## pcn, DNA polymerase sliding clamp, Methanococcus maripaludis

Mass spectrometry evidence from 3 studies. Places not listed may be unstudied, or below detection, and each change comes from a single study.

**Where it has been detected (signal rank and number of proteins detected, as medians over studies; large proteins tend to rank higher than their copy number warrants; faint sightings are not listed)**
• cultured cells: #170 of 730 (3 studies, 130 to 230)
• cultured cells (Methanococcus maripaludis with Desulfovibrio vulgaris): #1000 of 3000 (1 study)

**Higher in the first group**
• HR2 coculture sample 300 vs ancestral coculture [syntrophic coculture of Methanococcus maripaludis and Desulfovibrio vulgaris]: 1.6× (n=5)